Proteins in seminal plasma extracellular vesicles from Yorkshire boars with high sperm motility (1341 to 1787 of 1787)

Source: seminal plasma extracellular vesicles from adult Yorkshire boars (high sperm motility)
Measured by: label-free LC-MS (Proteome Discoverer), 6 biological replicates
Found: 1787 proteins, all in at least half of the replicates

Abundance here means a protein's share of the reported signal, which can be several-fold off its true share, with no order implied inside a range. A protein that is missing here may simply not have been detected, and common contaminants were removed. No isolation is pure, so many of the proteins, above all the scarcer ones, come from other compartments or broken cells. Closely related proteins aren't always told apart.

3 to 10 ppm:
A0A286ZZN8 – Beta-defensin
A0A287AVS0 – Uncharacterized protein
ABCE1 – ATP binding cassette subfamily E member 1
ACHE – Carboxylic ester hydrolase
AKAP7 – A-kinase anchoring protein 7
APOC3 – Apolipoprotein C-III
ARF5 – ADP-ribosylation factor 5
ARPIN – Uncharacterized protein
ARRDC5 – Arrestin domain-containing 5
ATP8B2 – Phospholipid-transporting ATPase
BAG5 – BCL2 associated athanogene 5
BLMH – Uncharacterized protein
C13orf46 – Chromosome 11 C13orf46 homolog
CALU – Calumenin
CAMK1D – Calcium/calmodulin dependent protein kinase ID
CD46 – Membrane cofactor protein
CIAPIN1 – Anamorsin
CLINT1 – Clathrin interactor 1
CLTRN – Uncharacterized protein
CPNE8 – Copine 8
CSE1L – Chromosome segregation 1 like
ENOPH1 – Enolase-phosphatase E1
ERP44 – Uncharacterized protein
F1SSA6 – Myosin-10
FAM49A – Family with sequence similarity 49 member A
FAM84A – Family with sequence similarity 84 member A
FGG – Fibrinogen gamma chain
FOLH1 – Glutamate carboxypeptidase 2
GALT – Galactose-1-phosphate uridylyltransferase
GART – Uncharacterized protein
GMPR2 – GMP reductase
GVIN1 – Uncharacterized protein
HADH – Hydroxyacyl-coenzyme A dehydrogenase, mitochondrial
HCFC1 – Host cell factor C1
IL4I1 – Amine oxidase
ITGA1 – Integrin subunit alpha 1
KIAA1549 – KIAA1549
LAMP2 – Uncharacterized protein
LOC100514282 – PrdX deacylase domain-containing protein 1
LOC110258338 – Uncharacterized protein
LPP – LIM domain containing preferred translocation partner in lipoma
MAP2K2 – Uncharacterized protein
MBLAC2 – Metallo-beta-lactamase domain containing 2
MTR – Methionine synthase
MYL1 – Uncharacterized protein
NCK1 – Cytoplasmic protein
NHLRC2 – NHL repeat containing 2
NSFL1C – NSFL1 cofactor
PAK1 – P21 (RAC1) activated kinase 1
PCYT2 – Phosphate cytidylyltransferase 2, ethanolamine
PKP2 – Plakophilin 2
PLA2R1 – Phospholipase A2 receptor 1
PLCD3 – Phosphoinositide phospholipase C
PPL – Periplakin
PPP1CA – Serine/threonine-protein phosphatase
PREP – Prolyl endopeptidase
PRKCA – Protein kinase C alpha
PSMB2 – Proteasome subunit beta
PTER – Phosphotriesterase related
PYGB – Alpha-1,4 glucan phosphorylase
Q31068 – MHC PD14 transplantation antigen
RCN1 – Uncharacterized protein
SEPT3 – Septin 3
SEPT8 – Septin 8
SEPT9 – Septin 9
SERPINB6 – Serpin family B member 6
SH3GLB2 – SH3 domain containing GRB2 like, endophilin B2
SMAD5 – Mothers against decapentaplegic homolog
SPACA4 – Sperm acrosome associated 4
SPPL2B – Signal peptide peptidase like 2B
STAP2 – Signal transducing adaptor family member 2
STRAP – Serine/threonine kinase receptor associated protein
SUSD2 – Sushi domain containing 2
THY1 – Thy-1 cell surface antigen
TPMT – Uncharacterized protein
TSN – Translin
TSPAN8 – Tetraspanin
UBE2V2 – Uncharacterized protein
UGDH – UDP-glucose 6-dehydrogenase
UMPS – Uridine monophosphate synthetase
UROS – Uroporphyrinogen III synthase
VIM – Vimentin

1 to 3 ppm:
A0A075B7J0 – Ig-like domain-containing protein
A0A0E3M2Q4 – Transmembrane secretory component poly-Ig receptor
A0A287AP95 – Ig-like domain-containing protein
A2SZV5 – Tax1 binding protein 3
AARSD1 – Uncharacterized protein
ABHD17A – Abhydrolase domain containing 17A
ADCY8 – Adenylate cyclase
ADCY9 – Adenylate cyclase 9
ADIRF – Uncharacterized protein
ADSL – Adenylosuccinate lyase
AGRN – Agrin
ALDH1A3 – Aldehyde dehydrogenase 1 family member A3
ALDH3B1 – Aldehyde dehydrogenase
AMDHD2 – N-acetylglucosamine-6-phosphate deacetylase
AP1G1 – AP-1 complex subunit gamma
APOE – Apolipoprotein E
APPL1 – Uncharacterized protein
ARFIP1 – ADP ribosylation factor interacting protein 1
ARHGAP17 – Rho GTPase activating protein 17
ARHGEF16 – Rho guanine nucleotide exchange factor 16
ARL8B – ADP ribosylation factor like GTPase 8B
ARPC1A – Actin-related protein 2/3 complex subunit
ASNA1
ATP6V1C2 – V-type proton ATPase subunit C
B2ZFN7 – Actin
BCR – BCR, RhoGEF and GTPase activating protein
BFSP2 – Beaded filament structural protein 2
C1-INH – C1 inhibitor
C1KBY9 – Bactericidal/permeability increasing protein
C4BPA – Uncharacterized protein
CA13 – Carbonic anhydrase 13
CA2 – Carbonic anhydrase 2
CC2D1B – Coiled-coil and C2 domain containing 1B
CD177 – CD177 molecule
CD200R1L – Uncharacterized protein
CDC42BPB – CDC42 binding protein kinase beta
CEP295 – Centrosomal protein 295
CLDND1 – Claudin domain containing 1
CLMN – Uncharacterized protein
CLTA – Clathrin light chain
COL14A1 – Collagen type XIV alpha 1 chain
COL18A1 – Collagen type XVIII alpha 1 chain
CTNNA1 – Catenin alpha 1
CTNND1 – Catenin delta 1
CTSF – Cathepsin F
CYB5B – Uncharacterized protein
DDX1 – DEAD (Asp-Glu-Ala-Asp) box helicase 1
DDX3X – DEAD-box helicase 3 X-linked
DEFB116 – Beta-defensin
DGKA – Diacylglycerol kinase
DHX58 – DExH-box helicase 58
DLGAP4 – DLG associated protein 4
DNAJB1 – Uncharacterized protein
EIF2S1 – Eukaryotic translation initiation factor 2 subunit 1
EIF6 – Eukaryotic translation initiation factor 6
ELMO1 – Engulfment and cell motility 1
EPB41L1 – Uncharacterized protein
EPHX1 – Epoxide hydrolase 1
EPN2 – Epsin 2
EPS8L1 – EPS8 like 1
ETHE1 – ETHE1, persulfide dioxygenase
EVA1A – Eva-1 homolog A, regulator of programmed cell death
EXOC1 – Exocyst complex component 1
EXOC3 – Exocyst complex component 3
EXOC4 – Exocyst complex component 4
EXOC5 – Exocyst complex component 5
F11R – F11 receptor
F1S342 – Membrane cofactor protein
FAH – Fumarylacetoacetate hydrolase
FAM151B – Family with sequence similarity 151 member B
FAM234A – Uncharacterized protein
FBXO2 – F-box protein 2
FBXO6 – F-box protein 6
FBXW11 – F-box and WD repeat domain containing 11
FCN1 – Ficolin-1
FGB – Fibrinogen beta chain
FKBP5 – Peptidylprolyl isomerase
FLNB – Filamin B
FNBP1 – Formin binding protein 1
FRRS1 – Ferric chelate reductase 1
GABRP – Gamma-aminobutyric acid type A receptor pi subunit
GAS6 – Uncharacterized protein
GBA1 – Lysosomal acid glucosylceramidase
GC – GC, vitamin D binding protein
GCLC – Glutamate-cysteine ligase catalytic subunit
GDPD2 – Glycerophosphodiester phosphodiesterase domain containing 2
GLG1 – Golgi glycoprotein 1
GNPDA2 – Glucosamine-6-phosphate isomerase
GOLPH3L – Golgi phosphoprotein 3 like
GPD1 – Glycerol-3-phosphate dehydrogenase
GPRC5A – G protein-coupled receptor class C group 5 member A
GPX1 – Glutathione peroxidase 1
GPX6 – Uncharacterized protein
GRTP1 – Growth hormone regulated TBC protein 1
GSK3A – Uncharacterized protein
GUK1 – Guanylate kinase
H-FABP – Heart fatty acid-binding protein
HEBP2 – Uncharacterized protein
HSP90B1 – Endoplasmin
HSPD1 – Uncharacterized protein
I3LPZ8 – Uncharacterized protein
IDE – Insulin degrading enzyme
IFITM2 – IFITM2
ILK – Integrin linked kinase
IRF6 – Interferon regulatory factor 6
ITGAX – Integrin alpha-X
IZUMO4 – IZUMO family member 4
JPT1 – Uncharacterized protein
JPT2 – HN1-like protein
KCNH2 – Voltage-gated inwardly rectifying potassium channel KCNH2
KIF5B – Kinesin-like protein
KPNA4 – Importin subunit alpha
LMTK2 – Lemur tyrosine kinase 2
LOC100153899 – Serpin domain-containing protein
LOC100510930 – Tubulin alpha chain
LOC100513346 – Coronin
LOC100514982 – LRRC37A/B like protein 1 C-terminal domain-containing protein
LOC100523213 – Ig-like domain-containing protein
LOC100525409 – Uncharacterized protein
LOC100624785 – Tubulin beta chain
LOC100625049 – Uncharacterized protein
LOC100736569 – Membrane cofactor protein
LOC100736951 – 15 kDa protein B-like
LOC100737030 – IF rod domain-containing protein
LOC100739663 – Metallothionein
LOC106504547 – Serpin domain-containing protein
LRRC26 – Leucine rich repeat containing 26
LRRC47 – Leucine rich repeat containing 47
LSR – Lipolysis stimulated lipoprotein receptor
LZIC – Leucine zipper and CTNNBIP1 domain containing
MAP1LC3B – Microtubule-associated protein 1 light chain 3 beta
MAPK3 – Mitogen-activated protein kinase
MFSD6 – Major facilitator superfamily domain-containing protein 6
MRI1 – Methylthioribose-1-phosphate isomerase
MSRA – Methionine sulfoxide reductase A
MX2 – Interferon-induced GTP-binding protein MX2
NAP1L4 – Nucleosome assembly protein 1 like 4
NCS1 – Neuronal calcium sensor 1
NEDD4L – Neural precursor cell expressed, developmentally down-regulated 4-like, E3 ubiquitin protein ligase
NGLY1 – N-glycanase 1
NMT1 – Glycylpeptide N-tetradecanoyltransferase
NPC1 – NPC intracellular cholesterol transporter 1
NPG1 – Protegrin-1
NUDT16 – Nudix hydrolase 16
NUDT18 – Nudix hydrolase 18
NUDT2 – Bis(5'-nucleosyl)-tetraphosphatase [asymmetrical]
PA2G4 – Uncharacterized protein
PABPC1 – Uncharacterized protein
PACS1 – Phosphofurin acidic cluster sorting protein 1
PADI4 – Uncharacterized protein
PAFAH1B2 – Platelet activating factor acetylhydrolase 1b catalytic subunit 2
PBLD – Phenazine biosynthesis like protein domain containing
PFKM – ATP-dependent 6-phosphofructokinase
PGLYRP1 – Peptidoglycan-recognition protein
PIP4K2B – Phosphatidylinositol-5-phosphate 4-kinase type 2 beta
PIP4K2C – Phosphatidylinositol-5-phosphate 4-kinase type 2 gamma
PKN2 – Protein kinase N2
PLCG1 – 1-phosphatidylinositol 4,5-bisphosphate phosphodiesterase gamma
PLEKHB2 – Uncharacterized protein
PLEKHS1 – Pleckstrin homology domain containing S1
PLIN3 – Perilipin-3
PPM1H – Protein phosphatase, Mg2+/Mn2+ dependent 1H
PPP2CA – Serine/threonine-protein phosphatase 2A catalytic subunit alpha isoform
PRKAG1 – Protein kinase, AMP-activated, gamma 1 non-catalytic subunit
PRUNE1 – Prune exopolyphosphatase 1
PSMA2 – Proteasome subunit alpha type
PSMC1 – Uncharacterized protein
PTPRC – Protein tyrosine phosphatase, receptor type C
PTPRD – Protein tyrosine phosphatase, receptor type D
Q06AT4 – Tetraspanin
Q6S7D1 – SLA-8
RAB19 – RAB19, member RAS oncogene family
RAB2B – RAB2B, member RAS oncogene family
RDH14 – Retinol dehydrogenase 14
REPS1 – RALBP1 associated Eps domain containing 1
RIG-I – DEAD/H (Asp-Glu-Ala-Asp/His) box polypeptide
ROCK2 – Rho-associated protein kinase 2
RTCA – Uncharacterized protein
RTN4R – Reticulon 4 receptor
RUVBL2 – RuvB-like helicase
S100A1 – Protein S100
SARS – Seryl-tRNA synthetase
SCFD1 – Sec1 family domain containing 1
SEPT7 – Septin 7
SH3GLB1 – SH3 domain containing GRB2 like, endophilin B1
SHC1 – SHC adaptor protein 1
SLC11A2 – Solute carrier family 11 member 2
SLC44A5 – Solute carrier family 44 member 5
Smad2 – Mothers against decapentaplegic homolog
SNX33 – Sorting nexin
SNX9 – Sorting nexin
SPAG1 – Sperm associated antigen 1
SPAM-1 – Hyaluronidase
SPESP1 – Uncharacterized protein
SRM – Uncharacterized protein
STK10 – Serine/threonine kinase 10
swc3 – CD172
SYNGR2 – Synaptogyrin
SYTL1 – Synaptotagmin like 1
SYTL2 – Uncharacterized protein
TKTL1 – Transketolase like 1
TLN1 – Talin 1
TLNRD1 – Uncharacterized protein
TLR-6 – Toll-like receptor 6
TLR1 – Toll-like receptor 1
TMEM190 – Transmembrane protein 190
TMEM47 – Transmembrane protein 47
TMEM67 – Transmembrane protein 67
TNFa – TNF-alpha
TNFAIP3 – Tumor necrosis factor alpha-induced protein 3
TNFRSF1A – Tumor necrosis factor receptor superfamily member 1A
TNFSF10 – Tumor necrosis factor ligand superfamily member
TSPAN7 – Tetraspanin
UAP1L1 – UDP-N-acetylglucosamine pyrophosphorylase 1 like 1
UBA5 – Ubiquitin like modifier activating enzyme 5
UBA6 – Ubiquitin like modifier activating enzyme 6
UBE2D1 – UB2D1
UBXN1 – UBX domain protein 1
UFM1 – Ubiquitin-fold modifier 1
ULK3 – Unc-51 like kinase 3
UMAD1 – UBAP1-MVB12-associated (UMA) domain containing 1
USO1 – USO1 vesicle transport factor
USP12 – Ubiquitin specific peptidase 12
USP6NL – USP6 N-terminal like
USP7 – Ubiquitin specific peptidase 7
VAV2 – Vav guanine nucleotide exchange factor 2
VPS37D – VPS37D, ESCRT-I subunit
WFDC11 – Uncharacterized protein
XPO7 – Exportin 7
ZG16B – Uncharacterized protein
ZNRF1 – Zinc and ring finger 1
ZPBP2 – Zona pellucida binding protein 2

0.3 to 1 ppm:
A0A075B7I9 – Ig-like domain-containing protein
A0A286ZP82 – Uncharacterized protein
A0A286ZTC4 – Uncharacterized protein
A0A287A8Y9 – Uncharacterized protein
A0A287ALS7 – Uncharacterized protein
A9QW81 – IFITM1
ACRV1 – Acrosomal vesicle protein 1
ADAM21 – ADAM metallopeptidase domain 21
ADD3 – Adducin 3
ADI1 – 1,2-dihydroxy-3-keto-5-methylthiopentene dioxygenase
AFAP1L2 – Actin filament associated protein 1 like 2
ApoN – Ovarian and testicular apolipoprotein N
APRT – Adenine phosphoribosyltransferase
ARAP1 – ArfGAP with RhoGAP domain, ankyrin repeat and PH domain 1
ARHGAP28 – Rho GTPase activating protein 28
ARHGAP39 – Rho GTPase activating protein 39
ARMT1 – Uncharacterized protein
ATP13A5 – Cation-transporting ATPase
ATP6V1C1 – V-type proton ATPase subunit C
BAD – BCL2 associated agonist of cell death
BCAS1 – Breast carcinoma amplified sequence 1
C2orf72 – Chromosome 2 open reading frame 72
C8CAX4 – Amino acid transporter
CCNYL1 – Cyclin Y like 1
CCT6B – Chaperonin containing TCP1 subunit 6B
CD200 – CD200 molecule
CD5L – Uncharacterized protein
CLDN8 – Claudin
COL1A1 – Collagen type I alpha 1 chain
CSK – Tyrosine-protein kinase
CSNK2A2 – Casein kinase 2 alpha 2
CTPS2 – CTP synthase
CYTH2 – Uncharacterized protein
DBN1 – Drebrin 1
DENND2D – DENN domain containing 2D
DIP2C – Disco interacting protein 2 homolog C
DOCK1 – Dedicator of cytokinesis 1
DRG1 – Developmentally regulated GTP binding protein 1
EPB41L2 – Erythrocyte membrane protein band 4.1 like 2
EPHX2 – Bifunctional epoxide hydrolase 2
EPX – Eosinophil peroxidase
F13A1 – Coagulation factor XIII A chain
F1RSX1 – Rho-related GTP-binding protein RhoG
F1RZL6 – Disintegrin and metalloproteinase domain-containing protein 5-like
FIBCD1 – Fibrinogen C domain containing 1
FIBP – Uncharacterized protein
GSK3-beta – Glycogen synthase kinase 3 beta
HDHD2 – Haloacid dehalogenase like hydrolase domain containing 2
HNRNPA2B1 – Heterogeneous nuclear ribonucleoprotein A2/B1
HOMER1 – Homer scaffold protein 1
HSPA9 – Heat shock protein family A (Hsp70) member 9
HSPG2 – Heparan sulfate proteoglycan 2
INPP1 – Inositol polyphosphate-1-phosphatase
IRF3 – Interferon regulatory factor 3
KHNYN – KH and NYN domain containing
LOC100523668 – Guanylate binding protein 5
LOC100525346 – Poliovirus receptor
MAP1LC3A – Microtubule-associated protein 1 light chain 3 alpha
Mavs – Mitochondrial antiviral signaling protein
MON2 – MON2 homolog, regulator of endosome-to-Golgi trafficking
P00999 – Seminal plasma acrosin inhibitor A1
PDCD5 – Programmed cell death 5
PDXK – Pyridoxal kinase
PEA15 – Proliferation and apoptosis adaptor protein 15
PITHD1 – PITH domain containing 1
PLAUR – Plasminogen activator, urokinase receptor
PLG – Plasminogen
PPME1 – Protein phosphatase methylesterase 1
PRKCH – Protein kinase C eta type
PRMT5 – Protein arginine N-methyltransferase 5
PRSS21 – Serine protease 21
PSMC2 – Uncharacterized protein
PSMC6 – Proteasome 26S subunit, ATPase 6
PTPN13 – Protein tyrosine phosphatase, non-receptor type 13
RAB23 – RAB23, member RAS oncogene family
RHBDF2 – Inactive rhomboid protein
RPN1 – Dolichyl-diphosphooligosaccharide--protein glycosyltransferase subunit 1
SENP8 – SUMO peptidase family member, NEDD8 specific
SGSH – N-sulfoglucosamine sulfohydrolase
SHH – Hedgehog protein
SLA-DRB – MHC class II antigen
SLA-DRB1 – MHC class II antigen
SLC26A4 – Pendrin
SLC7A11 – Solute carrier family 7 (Anionic amino acid transporter light chain, xc-system), member 11
SPACA1 – Sperm acrosome membrane-associated protein 1
SPINT2 – Serine peptidase inhibitor, Kunitz type 2
SPTBN1 – Spectrin beta chain
STXBP3 – Syntaxin binding protein 3
TAB3 – TGF-beta activated kinase 1 (MAP3K7) binding protein 3
TAOK2 – TAO kinase 2
TLR5 – Toll-like receptor 5
TMEM87A – Transmembrane protein 87A
TNK2 – Tyrosine kinase non receptor 2
TPO – Thyroid peroxidase
TPP1 – Tripeptidyl peptidase 1
TPP2 – Tripeptidyl peptidase 2
TRIM14 – Tripartite motif containing 14
TTC7B – Tetratricopeptide repeat domain 7B
TTLL12 – Tubulin tyrosine ligase like 12
TXNIP – Thioredoxin-interacting protein
UAP1 – UDP-N-acetylglucosamine pyrophosphorylase 1
WWP2 – E3 ubiquitin-protein ligase

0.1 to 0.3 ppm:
A0A286ZQQ8 – Uncharacterized protein
AP2S1 – AP complex subunit sigma
APOH – Apolipoprotein H
ARFGEF2 – ADP ribosylation factor guanine nucleotide exchange factor 2
ATP6AP1 – ATPase H+ transporting accessory protein 1
CNN3 – Calponin
CSNK1G2 – Casein kinase 1 gamma 2
CTDSPL – CTD small phosphatase like
DCTN2 – Dynactin subunit 2
ELAPOR1 – Endosome/lysosome-associated apoptosis and autophagy regulator 1
MINDY1 – MINDY lysine 48 deubiquitinase 1
MYADM – Uncharacterized protein
MYO5B – Uncharacterized protein
NCALD – Neurocalcin delta
PADI2 – Peptidyl arginine deiminase 2
PSME2 – Proteasome activator complex subunit 2
RNF128 – Ring finger protein 128, E3 ubiquitin protein ligase
RNF149 – Ring finger protein 149
SLA-DQA – MHC class II antigen alpha chain
SNCG – Gamma-synuclein
SPP1 – Secreted phosphoprotein 1
STX11 – Syntaxin 11
UBE2L6 – Ubiquitin-conjugating enzyme E2L 6
UBTD2 – Ubiquitin domain containing 2
VAMP2 – Uncharacterized protein

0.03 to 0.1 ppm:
ACSL5 – Acyl-CoA synthetase long-chain family member 5
F1S2M2 – SEA domain-containing protein
PSMD11 – Proteasome 26S subunit, non-ATPase 11
RAB43 – RAB43, member RAS oncogene family
RETN – Resistin
TNPO1 – Transportin 1